# GLTSCR2 – Ribosome biogenesis protein NOP53, Gallus gallus [A0A1D5PV90]

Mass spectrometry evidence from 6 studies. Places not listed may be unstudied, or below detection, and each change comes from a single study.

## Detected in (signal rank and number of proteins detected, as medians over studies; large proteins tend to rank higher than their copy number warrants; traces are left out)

- midbrain; #2600 of 5800 (1 study)
- DT40 cells; #2600 of 5100 (2 studies)
- bursa of Fabricius (Gallus gallus with Reticuloendotheliosis virus); #3300 of 5600 (1 study)
- chondrogenic micromass culture; #4000 of 5900 (1 study)

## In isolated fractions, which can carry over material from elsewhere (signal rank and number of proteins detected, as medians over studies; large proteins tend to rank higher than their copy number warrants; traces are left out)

- DT40 cells, chromatin; #1500 of 5700 (1 study)

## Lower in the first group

- chondrogenic micromass cultures from chicken embryonic limb bud chondroprogenitor cells; day 15 vs day 1 of chondrogenic culture: 2.1× (n=3)
- chondrogenic micromass cultures from chicken embryonic limb bud chondroprogenitor cells; day 6 vs day 1 of chondrogenic culture: quantified only in Day 1 (n=3)

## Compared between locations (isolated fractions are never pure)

- Gallus gallus embryo cells; migrasomes (collagen) vs cell body: 2.8× lower (n=3)
- Gallus gallus embryo cells; migrasomes (trypsin) vs cell body: 2.2× lower (n=2)